## Aminoaldehyde dehydrogenase 1b (AMADH1B) in Zea mays [G5DDC2]

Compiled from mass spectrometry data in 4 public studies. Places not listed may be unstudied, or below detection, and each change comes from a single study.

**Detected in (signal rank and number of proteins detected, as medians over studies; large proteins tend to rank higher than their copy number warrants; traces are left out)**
• root (Zea mays with Herbaspirillum seropedicae)  #610 of 1000 (1 study)
• leaf  #830 of 1700 (1 study)
• root  #1900 of 5200 (1 study)

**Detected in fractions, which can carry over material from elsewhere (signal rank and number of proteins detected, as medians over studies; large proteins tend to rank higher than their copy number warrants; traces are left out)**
• root apoplast, apoplastic fluid  #270 of 1200 (1 study)